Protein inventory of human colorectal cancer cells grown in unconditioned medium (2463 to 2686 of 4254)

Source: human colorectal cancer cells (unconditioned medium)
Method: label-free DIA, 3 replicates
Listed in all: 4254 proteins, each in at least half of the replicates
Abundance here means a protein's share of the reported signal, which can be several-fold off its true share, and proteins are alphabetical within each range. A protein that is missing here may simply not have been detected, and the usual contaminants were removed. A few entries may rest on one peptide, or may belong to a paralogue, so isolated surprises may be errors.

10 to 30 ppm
ATP-binding cassette sub-family F member 3 (ABCF3) [Q9NUQ8]; Acyl-coenzyme A thioesterase 11 (ACOT11) [Q8WXI4]; ATPase family gene 2 protein homolog A (AFG2A) [Q8NB90]; Protein argonaute-2 (AGO2) [Q9UKV8]; 1-acyl-sn-glycerol-3-phosphate acyltransferase epsilon (AGPAT5) [Q9NUQ2]; A-kinase anchor protein 8 (AKAP8) [O43823]; RAC-alpha serine/threonine-protein kinase (AKT1) [P31749]; Ankyrin repeat and KH domain-containing protein 1 (ANKHD1) [Q8IWZ3]; ADP-ribosylation factor GTPase-activating protein 2 (ARFGAP2) [Q8N6H7].
Rho guanine nucleotide exchange factor 16 (ARHGEF16) [Q5VV41]; ADP-ribosylation factor-like protein 1 (ARL1) [P40616]; ADP-ribosylation factor-like protein 2-binding protein (ARL2BP) [Q9Y2Y0]; ADP-ribosylation factor-like protein 6-interacting protein 4 (ARL6IP4) [Q66PJ3]; Armadillo repeat-containing protein 10 (ARMC10) [Q8N2F6]; Ubiquitin-like-conjugating enzyme ATG3 (ATG3) [Q9NT62]; Cysteine protease ATG4B (ATG4B) [Q9Y4P1]; V-type proton ATPase subunit H (ATP6V1H) [Q9UI12]; Late secretory pathway protein AVL9 homolog (AVL9) [Q8NBF6].
cDNA, FLJ96911, highly similar to Homo sapiens nucleosomal binding protein 1 (NSBP1), mRNA (B2RE40); Sigma intracellular receptor 2 (B4DDT6); Protein KRI1 homolog (B4DUT2); Notchless protein homolog 1 (B4E074); Pre-mRNA-splicing factor SPF27 (BCAS2) [O75934]; Biogenesis of lysosome-related organelles complex 1 subunit 5 (BLOC1S5) [Q8TDH9]; Vesicle transport protein SEC20 (BNIP1) [Q12981]; UPF0696 protein C11orf68 (C11orf68) [Q9H3H3]; Cell adhesion molecule 4 (CADM4) [Q8NFZ8].
Caveolae-associated protein 3 (CAVIN3) [Q969G5]; Choline/ethanolaminephosphotransferase 1 (CEPT1) [Q9Y6K0]; Charged multivesicular body protein 1A (CHMP1A) [A0A6Q8PFF8]; Cytosolic iron-sulfur assembly component 2B (CIAO2B) [Q9Y3D0]; Claudin-3 (CLDN3) [O15551]; COX assembly mitochondrial protein homolog (CMC1) [Q7Z7K0]; CCR4-NOT transcription complex subunit 2 (CNOT2) [Q9NZN8]; Cytochrome c oxidase assembly factor 3 homolog, mitochondrial (COA3) [Q9Y2R0]; COP9 signalosome complex subunit 6 (COPS6) [Q7L5N1].
COP9 signalosome complex subunit 7b (COPS7B) [Q9H9Q2]; Copine-7 (CPNE7) [Q9UBL6]; Casein kinase I isoform alpha (CSNK1A1) [P48729]; Cytoplasmic tRNA 2-thiolation protein 2 (CTU2) [Q2VPK5]; Discoidin, CUB and LCCL domain-containing protein 2 (DCBLD2) [Q96PD2]; Protein DDI1 homolog 2 (DDI2) [Q5TDH0]; Uncharacterized protein DKFZp781K06126 (DKFZp781K06126) [Q68DV6]; Nondiscriminating glutamyl-tRNA synthetase EARS2, mitochondrial (EARS2) [Q5JPH6]; Epidermal growth factor receptor (EGFR) [P00533].
EH domain-containing protein 2 (EHD2) [Q9NZN4]; Peroxisomal bifunctional enzyme (EHHADH) [Q08426]; Translation initiation factor eIF2B subunit delta (EIF2B4) [Q9UI10]; Elongator complex protein 3 (ELP3) [Q9H9T3]; Protein enabled homolog (ENAH) [Q8N8S7]; Enolase-phosphatase E1 (ENOPH1) [Q9UHY7]; Envoplakin (EVPL) [Q92817]; Exocyst complex component 7 (EXOC7) [Q9UPT5]; Exosome complex component RRP42 (EXOSC7) [Q15024].
FAS-associated factor 1 (FAF1) [Q9UNN5]; Protein FAM114A2 (FAM114A2) [Q9NRY5]; RNA 2'-O-methyltransferase FBLL1 (FBLL1) [A6NHQ2]; rRNA-processing protein FCF1 homolog (FCF1) [Q9Y324]; Peptidyl-prolyl cis-trans isomerase FKBP9 (FKBP9) [O95302]; Glutamate--cysteine ligase regulatory subunit (GCLM) [P48507]; Glutaminase kidney isoform, mitochondrial (GLS) [O94925]; Golgin subfamily A member 2 (GOLGA2) [Q08379]; Golgin subfamily B member 1 (GOLGB1) [Q14789].
Gephyrin (GPHN) [Q9NQX3]; Glutathione peroxidase 1 (GPX1) [P07203]; Hydroxyacylglutathione hydrolase, mitochondrial (HAGH) [Q16775]; Histidine--tRNA ligase, mitochondrial (HARS2) [P49590]; Holocytochrome c-type synthase (HCCS) [P53701]; Histone deacetylase 1 (HDAC1) [Q13547]; E3 ubiquitin-protein ligase HECTD1 (HECTD1) [Q9ULT8]; Huntingtin-interacting protein 1-related protein (HIP1R) [O75146]; Hexokinase-2 (HK2) [P52789].
HLA class I histocompatibility antigen, C alpha chain (HLA-C) [P10321]; High mobility group nucleosome-binding domain-containing protein 3 (HMGN3) [Q15651]; Histone PARylation factor 1 (HPF1) [Q9NWY4]; Heat shock 70 kDa protein 12A (HSPA12A) [O43301]; Protein HTATIP2 (HTATIP2) [Q9BUP3]; Isocitrate dehydrogenase [NAD] subunit gamma, mitochondrial (IDH3G) [P51553]; 2-hydroxyacyl-CoA lyase 2 (ILVBL) [A1L0T0]; Inosine-5'-monophosphate dehydrogenase 1 (IMPDH1) [P20839]; Importin-11 (IPO11) [Q9UI26].
Probable E3 ubiquitin-protein ligase IRF2BPL (IRF2BPL) [Q9H1B7]; Integrin alpha-5 (ITGA5) [P08648]; Integrin subunit alpha V (ITGAV) [A0A8V8TKI2]; Alpha-ketoglutarate dehydrogenase component 4 (KGD4) [P82909]; Uncharacterized protein KIAA1143 (KIAA1143) [Q96AT1]; Uncharacterized protein KIAA2013 (KIAA2013) [Q8IYS2]; Kit ligand (KITLG) [P21583]; Lysophosphatidylcholine acyltransferase 1 (LPCAT1) [Q8NF37]; Lipoma-preferred partner (LPP) [Q93052].
Alpha-2-macroglobulin receptor-associated protein (LRPAP1) [P30533]; Leucine-rich repeat-containing protein 57 (LRRC57) [Q8N9N7]; Latent-transforming growth factor beta-binding protein 3 (LTBP3) [Q9NS15]; Protein LZIC (LZIC) [Q8WZA0]; Protein MAK16 homolog (MAK16) [Q9BXY0]; E3 ubiquitin-protein ligase MARCHF5 (MARCHF5) [Q9NX47]; Mediator of RNA polymerase II transcription subunit 25 (MED25) [Q71SY5]; Mannose-6-phosphate isomerase (MPI) [P34949]; Large ribosomal subunit protein uL18m (MRPL18) [Q9H0U6].
Large ribosomal subunit protein mL39 (MRPL39) [Q9NYK5]; Large ribosomal subunit protein mL46 (MRPL46) [Q9H2W6]; Small ribosomal subunit protein uS9m (MRPS9) [P82933]; Poly(A) RNA polymerase, mitochondrial (MTPAP) [Q9NVV4]; Myeloid-associated differentiation marker (MYADM) [Q96S97]; Myosin-4 (MYH4) [Q9Y623]; N-alpha-acetyltransferase 25, NatB auxiliary subunit (NAA25) [Q14CX7]; Nucleoporin NDC1 (NDC1) [Q9BTX1]; NADH dehydrogenase [ubiquinone] 1 beta subcomplex subunit 6 (NDUFB6) [O95139].
NADH dehydrogenase [ubiquinone] iron-sulfur protein 5 (NDUFS5) [O43920]; Nectin-2 (NECTIN2) [Q92692]; NEDD8-MDP1 readthrough (NEDD8-MDP1) [E9PL57]; Negative elongation factor A (NELFA) [Q9H3P2]; Negative elongation factor E (NELFE) [P18615]; Sialidase-1 (NEU1) [Q99519]; Nucleolar protein 6 (NOL6) [Q9H6R4]; Nucleolar protein 9 (NOP9) [Q86U38]; Sterol-4-alpha-carboxylate 3-dehydrogenase, decarboxylating (NSDHL) [Q15738].
NSFL1 cofactor p47 (NSFL1C) [Q9UNZ2]; Nucleoporin NUP188 (NUP188) [Q5SRE5]; UDP-N-acetylglucosamine--peptide N-acetylglucosaminyltransferase 110 kDa subunit (OGT) [O15294]; Osteoclast-stimulating factor 1 (OSTF1) [Q92882]; Paladin (PALD1) [Q9ULE6]; Bifunctional 3'-phosphoadenosine 5'-phosphosulfate synthase 2 (PAPSS2) [O95340]; Alpha-parvin (PARVA) [Q9NVD7]; Propionyl-CoA carboxylase beta chain, mitochondrial (PCCB) [P05166]; PCI domain-containing protein 2 (PCID2) [Q5JVF3].
Pyruvate dehydrogenase phosphatase regulatory subunit, mitochondrial (PDPR) [Q8NCN5]; Protein pelota homolog (PELO) [Q9BRX2]; PITH domain-containing protein 1 (PITHD1) [Q9GZP4]; Presequence protease, mitochondrial (PITRM1) [Q5JRX3]; Plakophilin-2 (PKP2) [Q99959]; Phospholipase A-2-activating protein (PLAA) [Q9Y263]; Procollagen-lysine,2-oxoglutarate 5-dioxygenase 2 (PLOD2) [O00469]; Pogo transposable element with ZNF domain (POGZ) [Q7Z3K3]; Proteasome maturation protein (POMP) [Q9Y244].
Paraoxonase (PON2) [A0A0J9YXF2]; Peptidyl-prolyl cis-trans isomerase-like 3 (PPIL3) [Q9H2H8]; Serine/threonine-protein phosphatase 2A catalytic subunit beta isoform (PPP2CB) [P62714]; Serine/threonine-protein phosphatase 4 catalytic subunit (PPP4C) [P60510]; Serine/threonine-protein phosphatase 6 regulatory subunit 3 (PPP6R3) [Q5H9R7]; DNA primase small subunit (PRIM1) [P49642]; Prostaglandin reductase 3 (PTGR3) [Q8N4Q0]; Tyrosine-protein phosphatase non-receptor type 1 (PTPN1) [P18031]; Tyrosine-protein phosphatase non-receptor type 23 (PTPN23) [Q9H3S7].
Tyrosine-protein phosphatase non-receptor type 6 (PTPN6) [P29350]; Pseudouridylate synthase 1 homolog (PUS1) [Q9Y606]; Keratin, type II cytoskeletal 8 (Q6ZRU0); Guanine nucleotide exchange factor MSS4 (RABIF) [P47224]; mRNA export factor RAE1 (RAE1) [P78406]; RNA-binding protein 15 (RBM15) [Q96T37]; Retinol-binding protein 1 (RBP1) [P09455]; Retinol dehydrogenase 13 (RDH13) [Q8NBN7]; GTP-binding protein Rheb (RHEB) [Q15382].
Serine/threonine-protein kinase RIO1 (RIOK1) [Q9BRS2]; Ribonuclease T2 (RNASET2) [O00584]; mRNA-capping enzyme (RNGTT) [O60942]; Ras-related protein R-Ras2 (RRAS2) [P62070]; Ribonucleoside-diphosphate reductase subunit M2 B (RRM2B) [Q7LG56]; Protein SDA1 homolog (SDAD1) [Q9NVU7]; Syndecan-4 (SDC4) [P31431]; Succinate dehydrogenase cytochrome b560 subunit, mitochondrial (SDHC) [Q99643]; Signal peptidase complex catalytic subunit SEC11A (SEC11A) [P67812].
Protein transport protein Sec24A (SEC24A) [O95486]; Sentrin-specific protease 3 (SENP3) [Q9H4L4]; Glia-derived nexin (SERPINE2) [P07093]; Histone-lysine N-methyltransferase SETD7 (SETD7) [Q8WTS6]; Endophilin-B2 (SH3GLB2) [Q9NR46]; SHC-transforming protein 1 (SHC1) [P29353]; ADP/ATP translocase 1 (SLC25A4) [P12235]; Solute carrier family 35 member E1 (SLC35E1) [Q96K37]; Zinc transporter ZIP11 (SLC39A11) [Q8N1S5].
Mothers against decapentaplegic homolog 2 (SMAD2) [Q15796]; SWI/SNF-related matrix-associated actin-dependent regulator of chromatin subfamily B member 1 (SMARCB1) [Q12824]; SWI/SNF-related matrix-associated actin-dependent regulator of chromatin subfamily D member 2 (SMARCD2) [Q92925]; Structural maintenance of chromosomes protein 2 (SMC2) [O95347]; Acid sphingomyelinase-like phosphodiesterase 3b (SMPDL3B) [Q92485]; Sortilin (SORT1) [Q99523]; Nuclear autoantigen Sp-100 (SP100) [P23497]; C-Jun-amino-terminal kinase-interacting protein 4 (SPAG9) [O60271]; Spermatogenesis-associated serine-rich protein 2 (SPATS2) [Q86XZ4].
SPRY domain-containing protein 7 (SPRYD7) [Q5W111]; Serine palmitoyltransferase 2 (SPTLC2) [O15270]; Sequestosome-1 (SQSTM1) [Q13501]; S1 RNA-binding domain-containing protein 1 (SRBD1) [Q8N5C6]; Protein phosphatase Slingshot homolog 3 (SSH3) [Q8TE77]; Striatin-4 (STRN4) [Q9NRL3]; SURP and G-patch domain-containing protein 2 (SUGP2) [Q8IX01]; SUN domain-containing protein 1 (SUN1) [O94901]; SUN domain-containing protein 2 (SUN2) [Q9UH99].
Sulfite oxidase, mitochondrial (SUOX) [P51687]; Surfeit locus protein 1 (SURF1) [Q15526]; Synaptotagmin-1 (SYT1) [P21579]; Translational activator of cytochrome c oxidase 1 (TACO1) [Q9BSH4]; Serine/threonine-protein kinase TAO3 (TAOK3) [Q9H2K8]; Antigen peptide transporter 1 (TAP1) [Q03518]; Tubulin-specific chaperone C (TBCC) [Q15814]; Transcription factor 7-like 2 (TCF7L2) [Q9NQB0]; Tight junction protein ZO-3 (TJP3) [O95049].
Transmembrane emp24 domain-containing protein 1 (TMED1) [Q13445]; Transmembrane protein 256 (TMEM256) [Q8N2U0]; Transmembrane protein 70, mitochondrial (TMEM70) [Q9BUB7]; Transmembrane and ubiquitin-like domain-containing protein 1 (TMUB1) [Q9BVT8]; 182 kDa tankyrase-1-binding protein (TNKS1BP1) [Q9C0C2]; DNA topoisomerase 2-beta (TOP2B) [Q02880]; Torsin-1A-interacting protein 2 (TOR1AIP2) [Q8NFQ8]; TOX high mobility group box family member 4 (TOX4) [O94842]; Tetraspanin-6 (TSPAN6) [O43657].
Pre-rRNA-processing protein TSR1 homolog (TSR1) [Q2NL82]; Ubiquitin-conjugating enzyme E2 S (UBE2S) [Q16763]; Ubiquitin-protein ligase E3A (UBE3A) [Q5W7F7]; Ubiquitin carboxyl-terminal hydrolase isozyme L3 (UCHL3) [P15374]; Ubiquitin carboxyl-terminal hydrolase 15 (USP15) [Q9Y4E8]; Something about silencing protein 10 (UTP3) [Q9NQZ2]; Deubiquitinating protein VCPIP1 (VCPIP1) [Q96JH7]; Vacuolar protein sorting-associated protein 33B (VPS33B) [Q9H267]; WD repeat-containing protein 70 (WDR70) [Q9NW82].
WD repeat-containing protein 74 (WDR74) [Q6RFH5]; Pre-mRNA-splicing regulator WTAP (WTAP) [Q15007]; Protein YIF1B (YIF1B) [Q5BJH7]; Zinc finger CCCH domain-containing protein 14 (ZC3H14) [Q6PJT7]; Palmitoyltransferase ZDHHC20 (ZDHHC20) [Q5W0Z9]; E3 ubiquitin-protein ligase ZFP91 (ZFP91) [Q96JP5]; DBIRD complex subunit ZNF326 (ZNF326) [Q5BKZ1]; Zinc finger protein 593 (ZNF593) [O00488].